tuf, Elongation factor Tu in Akkermansia muciniphila

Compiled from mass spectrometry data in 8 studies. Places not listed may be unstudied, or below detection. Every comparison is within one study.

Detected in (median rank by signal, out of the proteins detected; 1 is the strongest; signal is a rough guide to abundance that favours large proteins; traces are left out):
cultured cells — #10 of 1400 (6 studies, 2 to 14)
feces (Mus musculus with Bacteroides caecimuris with Akkermansia muciniphila) — #150 of 3900 (1 study)

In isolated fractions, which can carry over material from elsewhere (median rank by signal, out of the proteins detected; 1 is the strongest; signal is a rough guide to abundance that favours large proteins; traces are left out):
cultured cells, EV-free supernatant — #1 of 1000 (1 study)
cultured cells, extracellular vesicles — #24 of 1400 (2 studies, 9 to 38)

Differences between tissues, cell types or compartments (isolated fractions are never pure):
extracellular vesicles vs EV-free supernatant, in secreted fractions of Akkermansia muciniphila culture medium: 3.1-fold lower (n=3)